== PP_1018, Sugar ABC transporter, ATP-binding subunit, Pseudomonas putida ==

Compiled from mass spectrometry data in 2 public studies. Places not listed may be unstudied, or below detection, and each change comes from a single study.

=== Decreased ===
• acetate vs glucose as carbon source — Pseudomonas putida KT2440 wild-type strain cultures — 8.5x (n=3)
• glucose with acetate vs glucose alone — Pseudomonas putida KT2440 wild-type strain cultures — 2.2x (n=3)
• CRISPRi of PP_0812, PP_0815 vs control strain — Pseudomonas putida KT2440 isoprenol-producing CRISPRi strains — 2x (n=3)
• CRISPRi of PP_0812, PP_1769 vs control strain — Pseudomonas putida KT2440 isoprenol-producing CRISPRi strains — 1.5x (n=3)
• CRISPRi of PP_0813, PP_0815, PP_1317 vs control strain — Pseudomonas putida KT2440 isoprenol-producing CRISPRi strains — 1.9x (n=3)